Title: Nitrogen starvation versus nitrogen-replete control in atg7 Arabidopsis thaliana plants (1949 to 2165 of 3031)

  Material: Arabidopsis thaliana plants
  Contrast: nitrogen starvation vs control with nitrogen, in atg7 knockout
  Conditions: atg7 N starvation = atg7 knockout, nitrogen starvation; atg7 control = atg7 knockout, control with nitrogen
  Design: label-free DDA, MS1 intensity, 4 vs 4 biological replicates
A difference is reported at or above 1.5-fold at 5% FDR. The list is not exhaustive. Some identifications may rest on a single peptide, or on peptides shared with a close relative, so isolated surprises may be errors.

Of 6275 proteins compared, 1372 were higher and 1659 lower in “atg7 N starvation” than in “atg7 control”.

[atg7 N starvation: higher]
gene name,protein name,fold change,replicates agreeing
AT5G42830.1,,1.8×,3/3
UGT75B2,UDP-glycosyltransferase 75B2,1.8×,4/4
NUDT19,"Nudix hydrolase 19, chloroplastic",1.8×,4/4
ATG8D,Autophagy-related protein 8d,1.8×,4/4
At4g17830,Acetylornithine deacetylase,1.8×,4/4
AHP1,Histidine-containing phosphotransfer protein 1,1.8×,4/4
At3g02770,Putative 4-hydroxy-4-methyl-2-oxoglutarate aldolase 1,1.8×,4/4
PIRL9,Plant intracellular Ras-group-related LRR protein 9,1.8×,4/4
PP2AB1,Serine/threonine protein phosphatase 2A 55 kDa regulatory subunit B alpha isoform,1.8×,4/4
At5g09880,Splicing factor-like protein,1.8×,4/4
RANGAP2,RAN GTPase-activating protein 2,1.8×,4/4
At3g13760,Cysteine/Histidine-rich C1 domain family protein,1.8×,4/4
GDPDL4,Glycerophosphodiester phosphodiesterase GDPDL4,1.8×,4/4
ACLA-1,ATP-citrate synthase alpha chain protein 1,1.8×,4/4
CHL,Chloroplastic lipocalin,1.8×,4/4
At1g12200,Flavin-containing monooxygenase FMO GS-OX-like 2,1.8×,4/4
At1g07990,Uncharacterized protein At1g07990,1.8×,4/4
ICP55,"Intermediate cleaving peptidase 55, mitochondrial",1.8×,4/4
LTPG13,Non-specific lipid transfer protein GPI-anchored 13,1.8×,4/4
TIK,TIR domain-containing protein,1.8×,4/4
At1g14950,(thale cress) hypothetical protein,1.8×,4/4
At4g34215,Probable carbohydrate esterase At4g34215,1.8×,4/4
EMB2731,ER membrane protein complex subunit 8/9 homolog,1.8×,4/4
AHL1,AT-hook motif nuclear-localized protein 1,1.8×,4/4
FIS1A,Mitochondrial fission 1 protein A,1.8×,4/4
AT4G16060.1,,1.8×,4/4
At4g28706,PfkB-like carbohydrate kinase family protein,1.8×,4/4
At2g32240,PAMP-INDUCED COILED COIL,1.8×,4/4
At1g75280,Isoflavone reductase homolog P3,1.8×,4/4
NTR2,Thioredoxin reductase 2,1.8×,4/4
At4g29490,Xaa-Pro dipeptidase,1.8×,4/4
UBP10,Ubiquitin carboxyl-terminal hydrolase 10,1.8×,4/4
At1g78070,Transducin/WD40 repeat-like superfamily protein,1.8×,4/4
ICL,Isocitrate lyase,1.8×,4/4
GRXC4,Glutaredoxin-C4,1.8×,4/4
UGP2,UTP--glucose-1-phosphate uridylyltransferase 2,1.8×,4/4
At5g15870,"glucan endo-1,3-beta-D-glucosidase",1.8×,4/4
At4g14096,F-box/LRR-repeat protein At4g14096,1.8×,4/4
APX1,"L-ascorbate peroxidase 1, cytosolic",1.8×,4/4
At1g05320,Uncharacterized protein At1g05320,1.8×,4/4
RPT6B,26S proteasome regulatory subunit 8 homolog B,1.8×,4/4
MTK,Methylthioribose kinase,1.8×,4/4
GGT3,Glutathione hydrolase 3,1.8×,4/4
PFK5,"ATP-dependent 6-phosphofructokinase 5, chloroplastic",1.8×,4/4
CYTB5-B,Cytochrome b5 isoform B,1.8×,4/4
At1g06650,1-aminocyclopropane-1-carboxylate oxidase homolog 3,1.8×,4/4
At3g62920,(thale cress) hypothetical protein,1.8×,4/4
At5g48020,2-oxoglutarate (2OG) and Fe(II)-dependent oxygenase superfamily protein,1.8×,4/4
NLP2,"Deaminated glutathione amidase, chloroplastic/cytosolic",1.8×,4/4
At1g23130,At1g23130/T26J12_10,1.8×,4/4
ANN2,Annexin D2,1.8×,4/4
At5g06110,"ZUOTIN-RELATED FACTOR 1b, gonidialess A/Zuotin related factor A2, gonidialess A/Zuotin related factor A1",1.8×,4/4
At5g23510,Uncharacterized protein,1.8×,4/4
GSTU7,Glutathione S-transferase U7,1.8×,4/4
AGD8,Probable ADP-ribosylation factor GTPase-activating protein AGD8,1.8×,4/4
At3g53040,Late embryogenesis abundant protein At3g53040,1.8×,4/4
CHY1,3-hydroxyisobutyryl-CoA hydrolase 1,1.8×,4/4
At2g44525,NADH dehydrogenase [ubiquinone] 1 alpha subcomplex assembly factor 3,1.8×,4/4
At3g07470,DUF538 family protein,1.8×,4/4
ASB1,"Anthranilate synthase beta subunit 1, chloroplastic",1.8×,4/4
At5g16210,AT5g16210/T21H19_130,1.8×,4/4
AT3G54200.1,,1.8×,4/4
RAF24,RAF-like serine/threonine-protein kinase 24,1.8×,4/4
SWO1,Protein SWOLLEN 1,1.8×,4/4
FAH,Fumarylacetoacetase,1.8×,4/4
RANBP1C,Ran-binding protein 1 homolog c,1.8×,4/4
AAE1,Butanoate--CoA ligase AAE1,1.8×,4/4
VHA-G2,V-type proton ATPase subunit G2,1.8×,4/4
At1g21440,At1g21440,1.8×,4/4
DBP,Remorin,1.8×,4/4
At2g34357,ARM repeat superfamily protein,1.8×,4/4
PYL1,Abscisic acid receptor PYL1,1.8×,4/4
PRA1D,PRA1 family protein D,1.8×,4/4
At3g19010,Fe2OG dioxygenase domain-containing protein,1.8×,4/4
At3g23540,Serine aminopeptidase S33 domain-containing protein,1.8×,4/4
NIT3,Nitrilase 3,1.8×,4/4
At1g69680,(thale cress) hypothetical protein,1.8×,4/4
At4g24805,(thale cress) hypothetical protein,1.8×,3/3
At2g35810,Ureidoglycolate hydrolase,1.8×,4/4
IRX10L,"Probable beta-1,4-xylosyltransferase IRX10L",1.8×,4/4
PFK6,ATP-dependent 6-phosphofructokinase 6,1.8×,4/4
PRMT14,Probable histone-arginine methyltransferase 1.4,1.8×,4/4
SLY1,SEC1 family transport protein SLY1,1.7×,4/4
UBC1,Ubiquitin-conjugating enzyme E2 1,1.7×,4/4
PNC2,Peroxisomal adenine nucleotide carrier 2,1.7×,4/4
LACS7,"Long chain acyl-CoA synthetase 7, peroxisomal",1.7×,4/4
CRT2,Calreticulin-2,1.7×,4/4
TUBB8,Tubulin beta-8 chain,1.7×,4/4
LACS6,"Long chain acyl-CoA synthetase 6, peroxisomal",1.7×,4/4
APUM5,Pumilio homolog 5,1.7×,4/4
At2g33590,CCR(Cinnamoyl coA:NADP oxidoreductase)-like 1,1.7×,4/4
URH2,Probable uridine nucleosidase 2,1.7×,4/4
At1g09490,NAD-dependent epimerase/dehydratase domain-containing protein,1.7×,4/4
ENODL13,Early nodulin-like protein 13,1.7×,4/4
TET3,Tetraspanin-3,1.7×,4/4
AGT2,"Alanine--glyoxylate aminotransferase 2 homolog 1, mitochondrial",1.7×,4/4
FPS1,"Farnesyl pyrophosphate synthase 1, mitochondrial",1.7×,4/4
DEGP7,Protease Do-like 7,1.7×,4/4
PP2A3,Serine/threonine-protein phosphatase PP2A-3 catalytic subunit,1.7×,4/4
ASE1,"Amidophosphoribosyltransferase 1, chloroplastic",1.7×,4/4
JMJ21,Lysine-specific demethylase JMJ21,1.7×,4/4
At2g31390,Probable fructokinase-1,1.7×,4/4
RABD2B,Ras-related protein RABD2b,1.7×,4/4
JAR1,Jasmonoyl--L-amino acid synthetase JAR1,1.7×,4/4
RBSK,Ribokinase,1.7×,4/4
UGT72E1,UDP-glycosyltransferase 72E1,1.7×,4/4
At5g16450,Putative 4-hydroxy-4-methyl-2-oxoglutarate aldolase 2,1.7×,4/4
CSE,Caffeoylshikimate esterase,1.7×,4/4

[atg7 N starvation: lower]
symbol,protein name,fold change,replicates agreeing
ATS3A,Embryo-specific protein ATS3A,2.4×,4/4
DAR1,Protein DA1-related 1,2.4×,4/4
AT2S4,2S seed storage protein 4,2.4×,4/4
MEB1,Membrane protein of ER body 1,2.4×,3/3
CPN60A1,"Chaperonin 60 subunit alpha 1, chloroplastic",2.4×,4/4
HVA22E,HVA22-like protein e,2.4×,3/3
At1g27020,2-oxoadipate dioxygenase/decarboxylase,2.4×,4/4
ERDJ2A,DnaJ protein ERDJ2A,2.4×,4/4
RPS13,Small ribosomal subunit protein uS13c,2.3×,4/4
AT3G58110.1,EAR motif-Containing Adaptor Protein,2.3×,4/4
BCAT3,"Branched-chain-amino-acid aminotransferase 3, chloroplastic",2.3×,4/4
ECHIA,"Probable enoyl-CoA hydratase 1, peroxisomal",2.3×,4/4
CBSCBS2,SNF1-related protein kinase regulatory subunit gamma-1-like,2.3×,4/4
RPL35D,Large ribosomal subunit protein uL29w,2.3×,4/4
P5CSB,Delta-1-pyrroline-5-carboxylate synthase B,2.3×,4/4
U1A,U1 small nuclear ribonucleoprotein A,2.3×,4/4
LIP2,"Octanoyltransferase LIP2, mitochondrial",2.3×,4/4
At4g02530,"Thylakoid lumenal 16.5 kDa protein, chloroplastic",2.3×,4/4
At5g20660,Zn-dependent exopeptidases superfamily protein,2.3×,4/4
OVA7,"Serine--tRNA ligase, chloroplastic/mitochondrial",2.3×,4/4
At5g35170,"Adenylate kinase 5, chloroplastic",2.3×,4/4
PAP12,Fe(3+)-Zn(2+) purple acid phosphatase 12,2.3×,4/4
CARB,"Carbamoyl phosphate synthase arginine-specific large chain, chloroplastic",2.3×,4/4
NRPA1,DNA-directed RNA polymerase I subunit 1,2.3×,3/3
AT2G45510.1,"cytochrome P450, family 704, subfamily A, polypeptide 2",2.3×,4/4
LHCB4.2,"Chlorophyll a-b binding protein CP29.2, chloroplastic",2.3×,4/4
matK,Maturase K,2.3×,4/4
DWF5,7-dehydrocholesterol reductase,2.3×,4/4
CLPB1,Chaperone protein ClpB1,2.3×,4/4
RS31,Serine/arginine-rich splicing factor RS31,2.3×,4/4
At5g66720,Probable protein phosphatase 2C 80,2.3×,4/4
BOLA1,"Protein BOLA1, chloroplastic",2.3×,3/3
At5g16150,Plastidic glucose transporter 4,2.3×,4/4
RABD1,Ras-related protein RABD1,2.3×,4/4
At2g31060,EMBRYO DEFECTIVE 2785,2.3×,4/4
At5g19370,"Rhodanese-like/PpiC domain-containing protein 12, chloroplastic",2.3×,4/4
FTRA2,"Ferredoxin-thioredoxin reductase subunit A2, chloroplastic",2.3×,4/4
GPAT9,Glycerol-3-phosphate acyltransferase 9,2.3×,4/4
PIP1.4,Probable aquaporin PIP1-4,2.3×,4/4
DHS1,"Phospho-2-dehydro-3-deoxyheptonate aldolase 1, chloroplastic",2.3×,4/4
PHOT2,Phototropin-2,2.3×,4/4
CLSY1,SNF2 domain-containing protein CLASSY 1,2.3×,4/4
At2g26620,Pectin lyase-like superfamily protein,2.3×,4/4
FPGS2,Folylpolyglutamate synthase,2.3×,4/4
At5g14120,(thale cress) hypothetical protein,2.3×,4/4
GLYK,"D-glycerate 3-kinase, chloroplastic",2.3×,4/4
psaA,Photosystem I P700 chlorophyll a apoprotein A1,2.3×,4/4
At3g52155,"Uncharacterized protein At3g52155, chloroplastic",2.3×,4/4
DEGP2,"Protease Do-like 2, chloroplastic",2.3×,4/4
WAV2,Alpha/beta hydrolase domain-containing protein WAV2,2.3×,4/4
EML1,Protein EMSY-LIKE 1,2.3×,4/4
PSA2,"Protein PHOTOSYSTEM I ASSEMBLY 2, chloroplastic",2.3×,4/4
SECA1,"Protein translocase subunit SECA1, chloroplastic",2.2×,4/4
STL1,Probable glycosyltransferase STELLO1,2.2×,4/4
TMN3,Transmembrane 9 superfamily member 3,2.2×,4/4
AL6,PHD finger protein ALFIN-LIKE 6,2.2×,4/4
RZ1C,Glycine-rich RNA-binding protein RZ1C,2.2×,4/4
PSBO2,"Oxygen-evolving enhancer protein 1-2, chloroplastic",2.2×,4/4
AT5G14030.1,,2.2×,4/4
MENB,"1,4-dihydroxy-2-naphthoyl-CoA synthase, peroxisomal",2.2×,4/4
DEK4,DEK domain-containing chromatin-associated protein 4,2.2×,4/4
IBI1,"Aspartate--tRNA ligase 2, cytoplasmic",2.2×,4/4
At3g06610,DNA-binding enhancer protein-like protein,2.2×,4/4
GGR,"Heterodimeric geranylgeranyl pyrophosphate synthase small subunit, chloroplastic",2.2×,4/4
At5g14170,SWI/SNF complex component SNF12 homolog,2.2×,4/4
CXE4,"Probable carboxylesterase 4, mitochondrial",2.2×,4/4
At1g73180,Eukaryotic translation initiation factor 2A,2.2×,4/4
GATA,"Glutamyl-tRNA(Gln) amidotransferase subunit A, chloroplastic/mitochondrial",2.2×,4/4
APA2,Aspartic proteinase A2,2.2×,4/4
RPS16-1,Small ribosomal subunit protein bS16cy,2.2×,4/4
At5g47840,"Adenylate kinase 2, chloroplastic",2.2×,4/4
At4g20330,Transcription initiation factor IIE subunit beta,2.2×,4/4
RBL12,"RHOMBOID-like protein 12, mitochondrial",2.2×,4/4
CYP83A1,Cytochrome P450 83A1,2.2×,4/4
RPL18AC,Large ribosomal subunit protein eL20x,2.2×,4/4
At5g63440,UPF0235 protein At5g63440,2.2×,4/4
At4g18580,At4g18580,2.2×,4/4
JMJ30,Lysine-specific demethylase JMJ30,2.2×,4/4
TMN8,Transmembrane 9 superfamily member 8,2.2×,4/4
PU1,"Pullulanase 1, chloroplastic",2.2×,3/3
ELF5A-1,Eukaryotic translation initiation factor 5A-1,2.2×,4/4
RPL23AA,Large ribosomal subunit protein uL23z,2.2×,4/4
TKL-1,"Transketolase-1, chloroplastic",2.2×,4/4
At1g33680,KH domain-containing protein,2.2×,4/4
CGS1,"Cystathionine gamma-synthase 1, chloroplastic",2.2×,4/4
At4g22285,Ubiquitin C-terminal hydrolases superfamily protein,2.2×,4/4
PSBQ1,"Oxygen-evolving enhancer protein 3-1, chloroplastic",2.2×,4/4
At2g26340,Expressed protein,2.2×,4/4
AT4G16990.12,"RESISTANCE TO LEPTOSPHAERIA MACULANS 3, TIR-NBS16",2.2×,4/4
At1g80480,plastid transcriptionally active 17,2.2×,4/4
LIS,U4/U6 small nuclear ribonucleoprotein PRP4-like protein,2.2×,4/4
AHB1,Anaerobic nitrite reductase AHB1,2.2×,4/4
At1g07940,Elongation factor 1-alpha,2.2×,4/4
At5g57120,Srp40 C-terminal domain-containing protein,2.2×,4/4
At4g18030,Probable methyltransferase PMT14,2.2×,4/4
PSBP1,"Oxygen-evolving enhancer protein 2-1, chloroplastic",2.2×,4/4
At3g16530,Lectin-like protein At3g16530,2.2×,4/4
At1g68730,DNL-type domain-containing protein,2.2×,3/3
OST1B,Dolichyl-diphosphooligosaccharide--protein glycosyltransferase subunit 1B,2.2×,4/4
XI-1,Myosin-5,2.2×,4/4
At4g14342,Uncharacterized protein At4g14342,2.2×,4/4
At5g52970,"Thylakoid lumenal 15.0 kDa protein 2, chloroplastic",2.2×,4/4
AK1,"Aspartokinase 1, chloroplastic",2.2×,4/4
TON1B,Protein TONNEAU 1b,2.2×,4/4
At5g58330,"Malate dehydrogenase [NADP], chloroplastic",2.2×,4/4
At5g64830,Programmed cell death protein 2 C-terminal domain-containing protein,2.2×,4/4
HDT3,Histone deacetylase HDT3,2.2×,4/4
SAC4,Phosphoinositide phosphatase SAC4,2.2×,4/4
BXL5,Probable beta-D-xylosidase 5,2.2×,4/4